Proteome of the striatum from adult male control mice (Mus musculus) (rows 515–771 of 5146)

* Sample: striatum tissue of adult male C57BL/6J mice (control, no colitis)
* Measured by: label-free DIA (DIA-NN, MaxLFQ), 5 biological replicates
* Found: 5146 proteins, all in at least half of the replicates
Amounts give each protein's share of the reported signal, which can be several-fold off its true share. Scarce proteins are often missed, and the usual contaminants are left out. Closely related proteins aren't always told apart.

Reticulon-3 (Rtn3): 0.027%; Tripeptidyl-peptidase 2 (Tpp2): 0.027%; Dematin (Dmtn): 0.026%; Glutathione S-transferase LANCL1 (Lancl1): 0.026%; Ras-related protein Rab-2A (Rab2a): 0.026%; Protein arginine N-methyltransferase 5 (Prmt5): 0.026%; Protein kinase C beta type (Prkcb): 0.026%; Small ribosomal subunit protein uS15 (Rps13): 0.026%; Annexin A6 (Anxa6): 0.026%.
Protein phosphatase 1 regulatory subunit 1B (Ppp1r1b): 0.026%; Myosin-10 (Myh10): 0.026%; Synaptic vesicle membrane protein VAT-1 homolog-like (Vat1l): 0.026%; Isocitrate dehydrogenase [NADP], mitochondrial (Idh2): 0.026%; Small nuclear ribonucleoprotein Sm D3 (Snrpd3): 0.026%; Eukaryotic translation initiation factor 2 subunit 1 (Eif2s1): 0.025%; Predicted gene 11214 (Gm11214): 0.025%; Endophilin-B2 (Sh3glb2): 0.025%; DmX-like protein 2 (Dmxl2): 0.025%.
AP-2 complex subunit sigma (Ap2s1): 0.025%; Peptidyl-prolyl cis-trans isomerase FKBP4 (Fkbp4): 0.025%; Hsp90 co-chaperone Cdc37 (Cdc37): 0.025%; General vesicular transport factor p115 (Uso1): 0.025%; 26S proteasome non-ATPase regulatory subunit 13 (Psmd13): 0.025%; TOM1-like protein 2 (Tom1l2): 0.025%; Actin-binding protein WASF1 (Wasf1): 0.025%; Guanine nucleotide-binding protein-like 1 (Gnl1): 0.025%; Oxysterol-binding protein-related protein 1 (Osbpl1a): 0.025%.
Small glutamine-rich tetratricopeptide repeat-containing protein alpha (Sgta): 0.025%; Cytoplasmic dynein 1 intermediate chain 2 (Dync1i2): 0.025%; Far upstream element-binding protein 2 (Khsrp): 0.025%; Leucine zipper protein 1 (Luzp1): 0.025%; Biliverdin reductase A (Blvra): 0.025%; Phosphofurin acidic cluster sorting protein 1 (Pacs1): 0.025%; Ubiquitin-like FUBI-ribosomal protein eS30 fusion protein (Fau): 0.025%; Cytochrome c, somatic (Cycs): 0.025%; Stromal membrane-associated protein 1 (Smap1): 0.025%.
Serine/threonine-protein phosphatase 2A 56 kDa regulatory subunit (Ppp2r5d): 0.024%; Glutaminase kidney isoform, mitochondrial (Gls): 0.024%; Microtubule-associated protein RP/EB family member 2 (Mapre2): 0.024%; Kinesin-like protein KIF2A (Kif2a): 0.024%; NIF3-like protein 1 (Nif3l1): 0.024%; Poly(rC)-binding protein 2 (Pcbp2): 0.024%; Tryptophan--tRNA ligase, cytoplasmic (Wars1): 0.024%; Aspartoacylase (Aspa): 0.024%; Protein NipSnap homolog 1 (Nipsnap1): 0.024%.
Gephyrin (Gphn): 0.024%; WAS/WASL-interacting protein family member 3 (Wipf3): 0.024%; Protein PALS2 (Pals2): 0.024%; Acetyl-CoA acetyltransferase, cytosolic (Acat2): 0.024%; COP9 signalosome complex subunit 3 (Cops3): 0.024%; Vesicular inhibitory amino acid transporter (Slc32a1): 0.024%; Plastin-3 (Pls3): 0.024%; Transcriptional regulator protein Pur-beta (Purb): 0.024%; Spectrin beta chain (Sptbn2): 0.024%.
Serine/threonine-protein phosphatase 2A 56 kDa regulatory subunit epsilon isoform (Ppp2r5e): 0.024%; Small glutamine-rich tetratricopeptide repeat-containing protein beta (Sgtb): 0.024%; UDP-N-acetylglucosamine--peptide N-acetylglucosaminyltransferase 110 kDa subunit (Ogt): 0.023%; Serine racemase (Srr): 0.023%; Bifunctional purine biosynthesis protein ATIC (Atic): 0.023%; Calcium/calmodulin-dependent protein kinase type 1D (Camk1d): 0.023%; RNA-binding protein FUS (Fus): 0.023%; F-box/LRR-repeat protein 16 (Fbxl16): 0.023%; Serine/threonine-protein kinase SIK3 (Sik3): 0.023%.
Acylphosphatase-2 (Acyp2): 0.023%; ADP-ribosylation factor-like protein 3 (Arl3): 0.023%; Myelin-associated glycoprotein (Mag): 0.023%; DCC-interacting protein 13-alpha (Appl1): 0.023%; Alanine--tRNA ligase, cytoplasmic (Aars1): 0.023%; Homer protein homolog 1 (Homer1): 0.023%; Ethanolamine-phosphate cytidylyltransferase (Pcyt2): 0.023%; Probable ATP-dependent RNA helicase DDX17 (Ddx17): 0.023%; Phosphatidylinositol transfer protein alpha isoform (Pitpna): 0.023%.
Proteasome subunit beta type-1 (Psmb1): 0.023%; Growth factor receptor-bound protein 2 (Grb2): 0.023%; Ubiquitin-conjugating enzyme E2 K (Ube2k): 0.023%; Eukaryotic translation initiation factor 5 (Eif5): 0.023%; Bifunctional phosphoribosylaminoimidazole carboxylase/phosphoribosylaminoimidazole succinocarboxamide synthetase (Paics): 0.022%; Brefeldin A-inhibited guanine nucleotide-exchange protein 1 (Arfgef1): 0.022%; Hyaluronan and proteoglycan link protein 1 (Hapln1): 0.022%; Ethylmalonyl-CoA decarboxylase (Echdc1): 0.022%; Nucleosome assembly protein 1-like 4 (Nap1l4): 0.022%.
Striatin (Strn): 0.022%; Protein transport protein Sec31A (Sec31a): 0.022%; Albumin (Alb): 0.022%; Nucleolar protein 3 (Nol3): 0.022%; D-dopachrome decarboxylase (Ddt): 0.022%; Arf-GAP with GTPase, ANK repeat and PH domain-containing protein 3 (Agap3): 0.022%; ATP synthase F(1) complex subunit gamma, mitochondrial (Atp5f1c): 0.022%; Sodium/potassium-transporting ATPase subunit beta-1 (Atp1b1): 0.022%; BTB/POZ domain-containing protein KCTD12 (Kctd12): 0.022%.
Membrane-associated phosphatidylinositol transfer protein 2 (Pitpnm2): 0.022%; Migration and invasion enhancer 1 (Mien1): 0.022%; KH domain-containing, RNA-binding, signal transduction-associated protein 1 (Khdrbs1): 0.022%; Small ribosomal subunit protein eS8 (Rps8): 0.022%; TFG protein (Tfg): 0.022%; N-acetyl-D-glucosamine kinase (Nagk): 0.022%; Diacylglycerol kinase beta (Dgkb): 0.021%; Rho GTPase-activating protein 44 (Arhgap44): 0.021%; Protein phosphatase 1H (Ppm1h): 0.021%.
Ras-related protein Rab-35 (Rab35): 0.021%; ADP/ATP translocase 2 (Slc25a5): 0.021%; CLIP-associating protein 2 (Clasp2): 0.021%; Ras-related protein Rap-1b (Rap1b): 0.021%; Sorting nexin-27 (Snx27): 0.021%; Drebrin-like protein (Dbnl): 0.021%; Proteasome subunit beta type-5 (Psmb5): 0.021%; Isocitrate dehydrogenase [NADP] cytoplasmic (Idh1): 0.021%; Fumarylacetoacetase (Fah): 0.021%.
Thioredoxin-related transmembrane protein 2 (Tmx2): 0.021%; Elongation factor 1-delta (Eef1d): 0.021%; Phytanoyl-CoA hydroxylase-interacting protein-like (Phyhipl): 0.021%; Tripartite motif-containing protein 3 (Trim3): 0.021%; Small nuclear ribonucleoprotein Sm D1 (Snrpd1): 0.021%; Cytohesin-2 (Cyth2): 0.021%; Acyl-coenzyme A thioesterase 2, mitochondrial (Acot2): 0.021%; Phenylalanine--tRNA ligase beta subunit (Farsb): 0.021%; Acyl-coenzyme A thioesterase 13 (Acot13): 0.021%.
Thimet oligopeptidase (Thop1): 0.021%; NEDD8-conjugating enzyme Ubc12 (Ube2m): 0.021%; Serpin B6 (Serpinb6): 0.021%; Thy-1 membrane glycoprotein (Thy1): 0.021%; Liprin-alpha-3 (Ppfia3): 0.021%; GATOR2 complex protein MIOS (Mios): 0.02%; Neural cell adhesion molecule 1 (Ncam1): 0.02%; WD repeat domain phosphoinositide-interacting protein 2 (Wipi2): 0.02%; Guanine nucleotide-binding protein subunit beta-5 (Gnb5): 0.02%.
Large ribosomal subunit protein eL8 (Rpl7a): 0.02%; Epsin-1 (Epn1): 0.02%; NCK-interacting protein with SH3 domain (Nckipsd): 0.02%; Small ribosomal subunit protein eS1 (Rps3a): 0.02%; T-complex protein 1 subunit eta (Cct7): 0.02%; Drebrin (Dbn1): 0.02%; Sodium/potassium-transporting ATPase subunit alpha-1 (Atp1a1): 0.02%; Programmed cell death protein 10 (Pdcd10): 0.02%; N-acylneuraminate cytidylyltransferase (Cmas): 0.02%.
Propionyl-CoA carboxylase alpha chain, mitochondrial (Pcca): 0.02%; NSFL1 cofactor p47 (Nsfl1c): 0.02%; Cysteine--tRNA ligase, cytoplasmic (Cars1): 0.02%; Small ribosomal subunit protein eS12 (Rps12): 0.02%; Serine/threonine-protein kinase BRSK2 (Brsk2): 0.02%; Large ribosomal subunit protein uL13 (Rpl13a): 0.02%; Neurocan core protein (Ncan): 0.02%; Importin subunit alpha-4 (Kpna3): 0.02%; Methionine adenosyltransferase 2 subunit beta (Mat2b): 0.02%.
Large ribosomal subunit protein uL4 (Rpl4): 0.02%; Purine nucleoside phosphorylase (Pnp): 0.02%; Auxilin (Dnajc6): 0.02%; Actin-related protein 3B (Actr3b): 0.02%; Enoyl-CoA hydratase, mitochondrial (Echs1): 0.019%; Cell division control protein 42 homolog (Cdc42): 0.019%, detected in 4 of 5; Acyl-coenzyme A thioesterase THEM4 (Them4): 0.019%; Succinate dehydrogenase [ubiquinone] flavoprotein subunit, mitochondrial (Sdha): 0.019%; 28 kDa heat- and acid-stable phosphoprotein (Pdap1): 0.019%.
Coatomer subunit beta (Copb1): 0.019%; Ketosamine-3-kinase (Fn3krp): 0.019%; WD repeat-containing protein 54 (Wdr54): 0.019%; Serine/threonine-protein kinase DCLK1 (Dclk1): 0.019%; COP9 signalosome complex subunit 7a (Cops7a): 0.019%; Large ribosomal subunit protein uL11 (Rpl12): 0.019%; Protein NDRG3 (Ndrg3): 0.019%; Calnexin (Canx): 0.019%; Protein NDRG1 (Ndrg1): 0.019%.
PRA1 family protein 2 (Praf2): 0.019%; Heterogeneous nuclear ribonucleoprotein H2 (Hnrnph2): 0.019%; Proteasome subunit alpha type-2 (Psma2): 0.019%; Serine/threonine-protein kinase MARK1 (Mark1): 0.019%; Protein phosphatase methylesterase 1 (Ppme1): 0.019%; Sorting nexin-2 (Snx2): 0.019%; Asparagine--tRNA ligase, cytoplasmic (Nars1): 0.019%; BAR/IMD domain-containing adapter protein 2 (Baiap2): 0.019%; Secretory carrier-associated membrane protein 5 (Scamp5): 0.019%.
Cullin-2 (Cul2): 0.019%; Rap1 GTPase-activating protein 1 (Rap1gap): 0.019%; (E3-independent) E2 ubiquitin-conjugating enzyme UBE2O (Ube2o): 0.019%; Rab3 GTPase-activating protein catalytic subunit (Rab3gap1): 0.019%; Large ribosomal subunit protein eL38 (Rpl38): 0.019%; Contactin-1 (Cntn1): 0.019%; Band 4.1-like protein 1 (Epb41l1): 0.019%; Caskin-1 (Caskin1): 0.019%; Heterochromatin protein 1-binding protein 3 (Hp1bp3): 0.019%.
AP-3 complex subunit beta-2 (Ap3b2): 0.019%; Actin-related protein 2/3 complex subunit 5-like protein (Arpc5l): 0.019%; Glutamate decarboxylase 2 (Gad2): 0.019%; 3-hydroxyisobutyryl-CoA hydrolase, mitochondrial (Hibch): 0.019%; Talin-2 (Tln2): 0.019%; NADP-dependent malic enzyme, mitochondrial (Me3): 0.019%; Vacuolar protein sorting-associated protein 26A (Vps26a): 0.019%; Large ribosomal subunit protein uL23 (Rpl23a): 0.019%; 26S proteasome regulatory subunit 6B (Psmc4): 0.019%.
PC4 and SFRS1-interacting protein (Psip1): 0.019%; Adenylate kinase 4, mitochondrial (Ak4): 0.018%; Superoxide dismutase [Cu-Zn] (Sod1): 0.018%; Glucosamine-6-phosphate deaminase 2 (Gnpda2): 0.018%; Exportin-7 (Xpo7): 0.018%; Acylphosphatase-1 (Acyp1): 0.018%; COP9 signalosome complex subunit 5 (Cops5): 0.018%; Tyrosine-protein phosphatase non-receptor type 11 (Ptpn11): 0.018%; 26S proteasome non-ATPase regulatory subunit 2 (Psmd2): 0.018%.
Ribosome maturation protein SBDS (Sbds): 0.018%; Nucleophosmin (Npm1): 0.018%; Endoplasmic reticulum chaperone BiP (Hspa5): 0.018%; V-type proton ATPase subunit S1 (Atp6ap1): 0.018%; Dynactin subunit 2 (Dctn2): 0.018%; 14 kDa phosphohistidine phosphatase (Phpt1): 0.018%; Protein phosphatase 1, regulatory subunit 9A (Ppp1r9a): 0.018%; Disabled homolog 2-interacting protein (Dab2ip): 0.018%; Disks large homolog 4 (Dlg4): 0.018%.
Crk-like protein (Crkl): 0.018%; Serine/threonine-protein phosphatase PP1-gamma catalytic subunit (Ppp1cc): 0.018%; Ubiquitin-like-conjugating enzyme ATG3 (Atg3): 0.018%; Heat shock-related 70 kDa protein 2 (Hspa2): 0.018%; Large ribosomal subunit protein eL24 (Rpl24): 0.018%; Leucine-rich repeat-containing protein 47 (Lrrc47): 0.018%; Eukaryotic initiation factor 4A-II (Eif4a2): 0.018%; Latexin (Lxn): 0.018%; Gamma-aminobutyric acid receptor-associated protein-like 2 (Gabarapl2): 0.018%.
Twinfilin-1 (Twf1): 0.018%; 26S proteasome non-ATPase regulatory subunit 6 (Psmd6): 0.018%; Heterogeneous nuclear ribonucleoprotein M (Hnrnpm): 0.018%; 26S proteasome non-ATPase regulatory subunit 7 (Psmd7): 0.018%; Cytochrome b5 type B (Cyb5b): 0.018%; Trafficking protein particle complex subunit 3 (Trappc3): 0.018%; Annexin A7 (Anxa7): 0.018%; Probable proton-coupled zinc antiporter SLC30A3 (Slc30a3): 0.018%; Ubiquitin-conjugating enzyme E2 L3 (Ube2l3): 0.018%.
eIF5-mimic protein 2 (Bzw1): 0.018%; Glutamate decarboxylase 1 (Gad1): 0.018%; Transportin-2 (Tnpo2): 0.018%; NAD-dependent malic enzyme, mitochondrial (Me2): 0.017%; Septin-9 (Septin9): 0.017%; Large ribosomal subunit protein P2 (Rplp2): 0.017%; Cytoplasmic FMR1-interacting protein 1 (Cyfip1): 0.017%; 26S proteasome non-ATPase regulatory subunit 11 (Psmd11): 0.017%; AP-1 complex subunit beta-1 (Ap1b1): 0.017%.
Band 4.1-like protein 2 (Epb41l2): 0.017%; Glucosamine-6-phosphate deaminase 1 (Gnpda1): 0.017%; F-box only protein 2 (Fbxo2): 0.017%; RWD domain-containing protein 1 (Rwdd1): 0.017%; Eukaryotic translation initiation factor 3 subunit C (Eif3c): 0.017%; Microtubule cross-linking factor 3 (Mtcl3): 0.017%; Beta-hexosaminidase subunit beta (Hexb): 0.017%; Ermin (Ermn): 0.017%; Ras-related protein Rab-18 (Rab18): 0.017%.
Glycogen synthase kinase-3 beta (Gsk3b): 0.017%; Aspartyl aminopeptidase (Dnpep): 0.017%; Small nuclear ribonucleoprotein Sm D2 (Snrpd2): 0.017%; Geranylgeranyl transferase type-2 subunit beta (Rabggtb): 0.017%; Thioredoxin reductase 1, cytoplasmic (Txnrd1): 0.017%; Hepatoma-derived growth factor (Hdgf): 0.017%; Histone-lysine N-methyltransferase SETD7 (Setd7): 0.017%; Kinesin light chain 1 (Klc1): 0.017%; Rab-like protein 6 (Rabl6): 0.017%.
Probable ATP-dependent RNA helicase DDX6 (Ddx6): 0.017%; Glutathione S-transferase Mu 4 (Gstm4): 0.017%; RNA-splicing ligase RtcB homolog (Rtcb): 0.017%; Ubiquitin carboxyl-terminal hydrolase 9X (Usp9x): 0.017%; Ubiquitin domain-containing protein UBFD1 (Ubfd1): 0.017%.